## HexCer 18:1;O2/20:0

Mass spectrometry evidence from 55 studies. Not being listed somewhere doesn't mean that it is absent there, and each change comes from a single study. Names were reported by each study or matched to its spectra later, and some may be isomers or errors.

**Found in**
• liver (Mus musculus)	9 studies
• blood plasma (Homo sapiens)	7 studies
• blood plasma (Mus musculus)	7 studies
• Th17 cells (Homo sapiens)	2 studies
• brain (Mus musculus)	2 studies
• ear skin (Mus musculus)	2 studies
• heart (Mus musculus)	2 studies
• basal ganglia (Mus musculus)	2 studies
• cerebellum (Mus musculus)	2 studies
• cerebral cortex (Mus musculus)	2 studies
• hippocampus (Mus musculus)	2 studies
• hypothalamus (Mus musculus)	2 studies
• medulla (Mus musculus)	2 studies
• midbrain (Mus musculus)	2 studies
• pons (Mus musculus)	2 studies
• thalamus (Mus musculus)	2 studies
• liver tumor (Mus musculus)	2 studies
• cerebrum (Mus musculus)	2 studies
• liver (Homo sapiens)	1 study
• urine (Homo sapiens)	1 study
• dermal fibroblasts (Homo sapiens)	1 study
• cerebrospinal fluid (Homo sapiens)	1 study
• melanoma xenograft tumor (Homo sapiens with Mus musculus)	1 study
• bone (Homo sapiens)	1 study
• superior frontal grey matter (Homo sapiens)	1 study
• superior frontal white matter (Homo sapiens)	1 study
• superior parietal grey matter (Homo sapiens)	1 study
• superior parietal white matter (Homo sapiens)	1 study
• hippocampus (Homo sapiens)	1 study
• MCF-7 cells (Homo sapiens)	1 study
• T-47D cells (Homo sapiens)	1 study
• feces (Homo sapiens)	1 study
• A549 cells (Homo sapiens)	1 study
• T3M4 cells (Homo sapiens)	1 study
• RCC4 cells (Homo sapiens)	1 study
• HT-1080 cells (Homo sapiens)	1 study
• brain (Mesocricetus auratus)	1 study
• adrenal gland (Mus musculus)	1 study
• eye (Mus musculus)	1 study
• small intestine (Mus musculus)	1 study
• RAW264.7 cells (Mus musculus)	1 study
• bone marrow-derived macrophages (Mus musculus)	1 study
• olfactory bulb (Mus musculus)	1 study
• lung airways (Mus musculus)	1 study
• blood serum (Mus musculus)	1 study
• blood serum (Mus musculus with Toxoplasma gondii)	1 study
• inguinal adipose tissue (Mus musculus)	1 study
• lung (Mus musculus)	1 study
• retina (Mus musculus)	1 study
• choroid/RPE (Mus musculus)	1 study
• paw skin (Mus musculus)	1 study
• heart ventricle (Mus musculus)	1 study
• spinal cord (Mus musculus)	1 study
• optic tectum (Xenopus laevis)	1 study

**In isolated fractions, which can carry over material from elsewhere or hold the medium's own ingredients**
• SH-SY5Y cells, endolysosomes (Homo sapiens)	1 study
• RAW264.7 cells, dense microsomes (Mus musculus)	1 study
• RAW264.7 cells, mitochondria (Mus musculus)	1 study
• RAW264.7 cells, nucleus (Mus musculus)	1 study
• RAW264.7 cells, plasma membrane (Mus musculus)	1 study
• heart, mitochondria (Mus musculus)	1 study
• skeletal muscle, mitochondria (Mus musculus)	1 study
• kidney cortex, mitochondria (Rattus norvegicus)	1 study

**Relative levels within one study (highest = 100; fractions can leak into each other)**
• Mus musculus: medulla 100, pons 89, cerebellum 66, thalamus 63, down to olfactory bulb 30

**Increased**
• atria of approximately 20-week-old female FVB/N mice; dnPI3K transgene (homozygous) vs non-transgenic, females: 1.9x (n=10)
• atria of approximately 20-week-old male FVB/N mice; dnPI3K transgene (homozygous) vs non-transgenic, males: 1.7x (n=7)
• blood plasma of male C57BL/6 mice; high-fat diet for 10 weeks vs chow diet, both in adult mice: 6.4x (n=10)
• plasma of female mice with experimental autoimmune encephalomyelitis; lauric acid-rich diet vs normal chow, both with vehicle: 1.5x (n=9)
• blood plasma of 26-week-old male mice; alkylglycerol diet vs standard chow, in dilated cardiomyopathy: 2.1x (n=8)
• bone marrow-derived macrophages from male C57BL/6J mice; TLR2 ligand (48 h) vs untreated: 2x (n=4)
• bone marrow-derived macrophages from male C57BL/6J mice; TLR7 ligand (48 h) vs untreated: 2x (n=4)
• bone marrow-derived macrophages from male C57BL/6J mice; TLR9 ligand (48 h) vs untreated: 3.1x (n=4)
• bone marrow-derived macrophages differentiated in culture from C57BL/6J mice; TLR2 ligand (48 h) vs untreated: 2.3x (n=4)
• bone marrow-derived macrophages differentiated in culture from C57BL/6J mice; TLR7 ligand (48 h) vs untreated: 1.9x (n=4)
• bone marrow-derived macrophages differentiated in culture from C57BL/6J mice; TLR9 ligand (48 h) vs untreated: 2.4x (n=4)
• bone marrow-derived macrophages from C57BL/6J mice; TLR2 ligand (48 h) vs untreated, wild type: 2.7x (n=4)
• bone marrow-derived macrophages from C57BL/6J mice; TLR4 ligand (48 h) vs untreated, wild type: 1.8x (n=4)
• bone marrow-derived macrophages from C57BL/6J mice; TLR2 ligand (48 h) vs untreated, TRIF knockout: 2.3x (n=4)
• bone marrow-derived macrophages from C57BL/6J mice; TLR3 ligand (48 h) vs untreated, TRIF knockout: 1.6x (n=4)
• bone marrow-derived macrophages from C57BL/6J mice; TLR4 ligand (48 h) vs untreated, TRIF knockout: 2x (n=3)
• bone marrow-derived macrophages from C57BL/6J mice; TLR2 ligand (48 h) vs untreated: 2.6x (n=4)
• bone marrow-derived macrophages from C57BL/6J mice; TLR7 ligand (48 h) vs untreated: 1.7x (n=4)
• bone marrow-derived macrophages from C57BL/6J mice; TLR9 ligand (48 h) vs untreated: 2.3x (n=4)
• bone marrow-derived macrophages from C57BL/6J mice; TLR4 ligand (48 h) vs untreated, in MyD88 knockout: 2x (n=4)
• bone marrow-derived macrophages from C57BL/6J mice, wild-type; interferon-beta vs untreated: 2.1x (n=4)
• bone marrow-derived macrophages from C57BL/6J mice, wild-type; TLR4 ligand vs untreated: 2.3x (n=4)
• bone marrow-derived macrophages from C57BL/6J mice, IFNAR knockout; TLR4 ligand vs untreated, in IFNAR knockout cells: 2.1x (n=4)
• human dermal fibroblasts; GOLPH3 silencing vs untreated: 1.7x (n=3)
• left ventricle heart tissue of mice; infarct region 24 h after ischemia/reperfusion vs sham control: 2x (n=6)
• left ventricle heart tissue of mice; infarct region 3 days after ischemia/reperfusion vs sham control: 2.2x (n=6)
• left ventricle heart tissue of mice; infarct region 7 days after ischemia/reperfusion vs sham control: 2.1x (n=6)
• left ventricle heart tissue of mice; border region 3 days after ischemia/reperfusion vs sham control: 2.5x (n=6)
• liver of adult male mice; chronic 10% CCl4 vs olive oil control: 2.4x (n=6)
• liver of adult male mice; acute 5% CCl4 vs olive oil control: 3.3x (n=6)
• liver of adult male C57BL/6 mice; high-fat diet for offspring vs control diet, mothers on control diet: 1.7x (n=5)
• liver of adult male C57BL/6 mice; high-fat diet for mother and offspring vs control diet for both: 2.7x (n=4)
• human T-47D breast cancer cells; palbociclib (200 nM, 7 days) vs DMSO: 2.3x (n=4)
• human T-47D breast cancer cells; giredestrant plus palbociclib (7 days) vs DMSO: 2.3x (n=4)
• ventricles of approximately 20-week-old female FVB/N mice; dnPI3K transgene (homozygous) vs non-transgenic, females: 2.2x (n=11)
• ventricles of approximately 20-week-old female FVB/N mice; dnPI3K transgene (heterozygous) vs non-transgenic, females: 1.6x (n=10)
• ventricles of approximately 20-week-old male FVB/N mice; dnPI3K transgene (homozygous) vs non-transgenic, males: 2.1x (n=7)
• ventricles of approximately 20-week-old male FVB/N mice; dnPI3K transgene (heterozygous) vs non-transgenic, males: 1.6x (n=10)

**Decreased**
• plasma of mice bearing WM3311 human melanoma xenografts; long-chain triglyceride ketogenic diet vs control diet: 2.1x (n=10)
• plasma of mice bearing WM47 human melanoma xenografts; long-chain triglyceride ketogenic diet vs control diet: 2.9x (n=7)
• plasma of mice bearing WM47 human melanoma xenografts; LCT-MCT ketogenic diet vs control diet: 2x (n=7)
• blood plasma of adult male FVB/NJ mice; streptozotocin-induced diabetes (16 weeks) vs non-diabetic vehicle: 2.4x (n=6)
• bone marrow-derived macrophages from male C57BL/6J mice; acetylated LDL preload vs untreated: 1.6x (n=4)
• bone marrow-derived macrophages from C57BL/6J mice, IFNAR knockout; TLR4 ligand plus interferon-gamma vs untreated, in IFNAR knockout cells: 2.2x (n=4)
• human feces; colorectal cancer vs healthy controls: 3.5x (n=30)
• liver of adult male C57BL/6J mice; serine/glycine-free vs control low fat diet, both with vehicle: 1.8x (n=10)
• liver of adult male C57BL/6J mice; serine/glycine-free vs control high fat diet, both with vehicle: 2.3x (n=10)

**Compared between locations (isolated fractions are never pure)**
• brain regions of 92-week-old wild-type C57BL/6N mice; olfactory bulb vs cerebral cortex: 1.8x lower (n=15)